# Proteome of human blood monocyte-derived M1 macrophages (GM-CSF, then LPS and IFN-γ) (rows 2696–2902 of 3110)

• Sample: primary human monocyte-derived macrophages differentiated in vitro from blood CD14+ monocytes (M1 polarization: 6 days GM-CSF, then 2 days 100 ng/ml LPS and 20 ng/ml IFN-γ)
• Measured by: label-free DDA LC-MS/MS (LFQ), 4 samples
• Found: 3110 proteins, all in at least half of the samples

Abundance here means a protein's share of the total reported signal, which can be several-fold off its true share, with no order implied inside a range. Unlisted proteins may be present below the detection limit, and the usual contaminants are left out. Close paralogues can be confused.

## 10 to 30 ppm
AASDHPPT (L-aminoadipate-semialdehyde dehydrogenase-phosphopantetheinyl transferase); ABCB10 (ATP-binding cassette sub-family B member 10, mitochondrial); ABRAXAS2 (BRISC complex subunit Abraxas 2); ABTB2 (Ankyrin repeat and BTB/POZ domain-containing protein 2); ACOT13 (Acyl-coenzyme A thioesterase 13); ACTC1/ACTA2/ACTG2 (Actin, alpha cardiac muscle 1); AGO2 (Protein argonaute-2); AKAP8 (A-kinase anchor protein 8); AKR1C1 (Aldo-keto reductase family 1 member C1); AKT1 (RAC-alpha serine/threonine-protein kinase); ALDH5A1 (Succinate-semialdehyde dehydrogenase, mitochondrial); ANO10 (Anoctamin-10).
AP3S1 (AP-3 complex subunit sigma-1); APAF1 (Apoptotic protease-activating factor 1); APOBEC3G (DNA dC->dU-editing enzyme APOBEC-3G); ARFGAP1 (ADP-ribosylation factor GTPase-activating protein 1); ARFGAP2 (ADP-ribosylation factor GTPase-activating protein 2); ARIH1 (E3 ubiquitin-protein ligase ARIH1); ATXN3 (Ataxin-3); BAG5 (BAG family molecular chaperone regulator 5); BAZ1A (Bromodomain adjacent to zinc finger domain protein 1A); BICD2 (Protein bicaudal D homolog 2); BNIP2 (BCL2/adenovirus E1B 19 kDa protein-interacting protein 2); BOP1 (Ribosome biogenesis protein BOP1).
BPNT1 (3'(2'),5'-bisphosphate nucleotidase 1); C1QC (Complement C1q subcomponent subunit C); C3AR1 (C3a anaphylatoxin chemotactic receptor); CCDC124 (Coiled-coil domain-containing protein 124); CCDC50 (Coiled-coil domain-containing protein 50); CCL19 (C-C motif chemokine 19); CD200 (OX-2 membrane glycoprotein); CD2AP (CD2-associated protein); CD300A (CMRF35-like molecule 8); CDKN2AIP (CDKN2A-interacting protein); CERS5 (Ceramide synthase 5); CHMP1B (Charged multivesicular body protein 1b).
CIAO2A (Cytosolic iron-sulfur assembly component 2A); CIAPIN1 (Anamorsin); COPG2 (Coatomer subunit gamma-2); COPS8 (COP9 signalosome complex subunit 8); COX15 (Heme A synthase COX15); CPNE1 (Copine-1); CPQ (Carboxypeptidase Q); CPSF3 (Cleavage and polyadenylation specificity factor subunit 3); CRELD1 (Protein disulfide isomerase CRELD1); CTPS1 (CTP synthase 1); CYP1B1 (Cytochrome P450 1B1); CYTH4 (Cytohesin-4).
DAGLB (Diacylglycerol lipase-beta); DAPP1 (Dual adapter for phosphotyrosine and 3-phosphotyrosine and 3-phosphoinositide); DCPS (m7GpppX diphosphatase); DDAH2 (Putative hydrolase DDAH2); DENR (Density-regulated protein); DHRS1 (Dehydrogenase/reductase SDR family member 1); DMAC1 (Distal membrane-arm assembly complex protein 1); DNAJC1 (DnaJ homolog subfamily C member 1); DOK3 (Docking protein 3); DOLPP1 (Dolichyldiphosphatase 1); DRG1 (Developmentally-regulated GTP-binding protein 1); DUSP23 (Dual specificity protein phosphatase 23).
DYNLT1 (Dynein light chain Tctex-type 1); DYSF (Dysferlin); EIF2B4 (Translation initiation factor eIF2B subunit delta); ELANE (Neutrophil elastase); EML3 (Echinoderm microtubule-associated protein-like 3); EPSTI1 (Epithelial-stromal interaction protein 1); ERG28 (Ergosterol biosynthetic protein 28 homolog); F8A1 (40-kDa huntingtin-associated protein); FAR1 (Fatty acyl-CoA reductase 1); FBXO7 (F-box only protein 7); FGD4 (FYVE, RhoGEF and PH domain-containing protein 4); FYTTD1 (UAP56-interacting factor).
GCDH (Glutaryl-CoA dehydrogenase, mitochondrial); GFUS (GDP-L-fucose synthase); GLYR1 (Cytokine-like nuclear factor N-PAC); GNPTAB (N-acetylglucosamine-1-phosphotransferase subunits alpha/beta); GSDME (Gasdermin-E); HERC5 (E3 ISG15--protein ligase HERC5); HOOK3 (Protein Hook homolog 3); HTATSF1 (17S U2 SnRNP complex component HTATSF1); IFI44L (Interferon-induced protein 44-like); IKBKG (NF-kappa-B essential modulator); INPPL1 (Phosphatidylinositol 3,4,5-trisphosphate 5-phosphatase 2); IRGQ (Immunity-related GTPase family Q protein).
JAK1 (Tyrosine-protein kinase JAK1); KDELR1/KDELR2 (ER lumen protein-retaining receptor 1); KIF13B (Kinesin-like protein KIF13B); KIF2A (Kinesin-like protein KIF2A); LARP4B (La-related protein 4B); LARS2 (Leucine--tRNA ligase, mitochondrial); LEMD3 (Inner nuclear membrane protein Man1); LILRA2 (Leukocyte immunoglobulin-like receptor subfamily A member 2); LRRC8A (Volume-regulated anion channel subunit LRRC8A); LSM8 (U6 snRNA-associated Sm-like protein LSm8); LZIC (Protein LZIC); MAPK3 (Mitogen-activated protein kinase 3).
MAPRE2 (Microtubule-associated protein RP/EB family member 2); MCL1 (Induced myeloid leukemia cell differentiation protein Mcl-1); METAP2 (Methionine aminopeptidase 2); MFN1 (Mitofusin-1); MICU2 (Calcium uptake protein 2, mitochondrial); MMS19 (MMS19 nucleotide excision repair protein homolog); MPST (3-mercaptopyruvate sulfurtransferase); MRPL41 (Large ribosomal subunit protein mL41); MRPL45 (Large ribosomal subunit protein mL45); MRPL48 (Large ribosomal subunit protein mL48); MRPS27 (Small ribosomal subunit protein mS27); MRPS34 (Small ribosomal subunit protein mS34).
MRPS5 (Small ribosomal subunit protein uS5m); MSR1 (Macrophage scavenger receptor types I and II); NAPG (Gamma-soluble NSF attachment protein); NCOA5 (Nuclear receptor coactivator 5); NFAM1 (NFAT activation molecule 1); NHERF1 (Na(+)/H(+) exchange regulatory cofactor NHE-RF1); NLN (Neurolysin, mitochondrial); NLRC4 (NLR family CARD domain-containing protein 4); NOMO1 (BOS complex subunit NOMO1); OGT (UDP-N-acetylglucosamine--peptide N-acetylglucosaminyltransferase 110 kDa subunit); OTUD4 (OTU domain-containing protein 4); PARP10 (Protein mono-ADP-ribosyltransferase PARP10).
PCYOX1L (Prenylcysteine oxidase 1-like); PDCD5 (Programmed cell death protein 5); PDLIM2 (PDZ and LIM domain protein 2); PDS5B (Sister chromatid cohesion protein PDS5 homolog B); PEF1 (Peflin); PGGT1B (Geranylgeranyl transferase type-1 subunit beta); PGM3 (Phosphoacetylglucosamine mutase); PHGDH (D-3-phosphoglycerate dehydrogenase); PIK3C3 (Phosphatidylinositol 3-kinase catalytic subunit type 3); PIK3R4 (Phosphoinositide 3-kinase regulatory subunit 4); PIP4K2C (Phosphatidylinositol 5-phosphate 4-kinase type-2 gamma); PLXNC1 (Plexin-C1).
POGLUT3 (Protein O-glucosyltransferase 3); POLR2E (DNA-directed RNA polymerases I, II, and III subunit RPABC1); POM121C/POM121 (Nuclear envelope pore membrane protein POM 121C); PPFIA1 (Liprin-alpha-1); PPFIBP2 (Liprin-beta-2); PPIH (Peptidyl-prolyl cis-trans isomerase H); PPIL1 (Peptidyl-prolyl cis-trans isomerase-like 1); PPIL3 (Peptidyl-prolyl cis-trans isomerase-like 3); PPP1R2B/PPP1R2 (Protein phosphatase inhibitor 2 family member B); PPP3R1 (Calcineurin subunit B type 1); PPP4C (Serine/threonine-protein phosphatase 4 catalytic subunit); PRPSAP2 (Phosphoribosyl pyrophosphate synthase-associated protein 2).
PTGR1 (Prostaglandin reductase 1); PTGR3 (Prostaglandin reductase 3); PTK2B (Protein-tyrosine kinase 2-beta); PTP4A2/PTP4A1 (Protein tyrosine phosphatase type IVA 2); PTPMT1 (Phosphatidylglycerophosphatase and protein-tyrosine phosphatase 1); PTPN11 (Tyrosine-protein phosphatase non-receptor type 11); Q6ZSR9 (Uncharacterized protein FLJ45252); RABGAP1 (Rab GTPase-activating protein 1); RASSF2 (Ras association domain-containing protein 2); RBM15 (RNA-binding protein 15); RBM17 (Splicing factor 45); RDH13 (Retinol dehydrogenase 13).
RNF170 (E3 ubiquitin-protein ligase RNF170); RNMT (mRNA cap guanine-N(7) methyltransferase); RPA3 (Replication protein A 14 kDa subunit); RPAP3 (RNA polymerase II-associated protein 3); SEC16A (Protein transport protein Sec16A); SEPHS1 (Selenide, water dikinase 1); SGK3 (Serine/threonine-protein kinase Sgk3); SHPK (Sedoheptulokinase); SLAIN2 (SLAIN motif-containing protein 2); SLC25A19 (Mitochondrial thiamine pyrophosphate carrier); SLC26A11 (Sodium-independent sulfate anion transporter); SLC28A3 (Solute carrier family 28 member 3).
SLC43A2 (Large neutral amino acids transporter small subunit 4); SLC9A7 (Sodium/hydrogen exchanger 7); SORBS3 (Vinexin); SPATS2L (SPATS2-like protein); STAG2 (Cohesin subunit SA-2); STBD1 (Starch-binding domain-containing protein 1); STK38 (Serine/threonine-protein kinase 38); SUPT6H (Transcription elongation factor SPT6); SYAP1 (Synapse-associated protein 1); SYVN1 (E3 ubiquitin-protein ligase synoviolin); TCEA1 (Transcription elongation factor A protein 1); TCOF1 (Treacle protein).
TDRD7 (Tudor domain-containing protein 7); THOC6 (THO complex subunit 6); TMEM30A (Cell cycle control protein 50A); TMEM38B (Trimeric intracellular cation channel type B); TRAPPC6B (Trafficking protein particle complex subunit 6B); TRAPPC8 (Trafficking protein particle complex subunit 8); TRAPPC9 (Trafficking protein particle complex subunit 9); TSC22D4 (TSC22 domain family protein 4); UBA5 (Ubiquitin-like modifier-activating enzyme 5); UBE3A (Ubiquitin-protein ligase E3A); UBE3C (Ubiquitin-protein ligase E3C); UBL3 (Ubiquitin-like protein 3).
USP18 (Ubl carboxyl-terminal hydrolase 18); UXS1 (UDP-glucuronic acid decarboxylase 1); VPS25 (Vacuolar protein-sorting-associated protein 25); VPS41 (Vacuolar protein sorting-associated protein 41 homolog); VSIR (V-type immunoglobulin domain-containing suppressor of T-cell activation); WDR44 (WD repeat-containing protein 44); WDR7 (WD repeat-containing protein 7); WDR77 (Methylosome protein WDR77); WDR91 (WD repeat-containing protein 91); YIPF3 (Protein YIPF3); YLPM1 (YLP motif-containing protein 1); ZC3H18 (Zinc finger CCCH domain-containing protein 18).
ZFYVE26 (Zinc finger FYVE domain-containing protein 26); ZNF326 (DBIRD complex subunit ZNF326); ZNF638 (Zinc finger protein 638).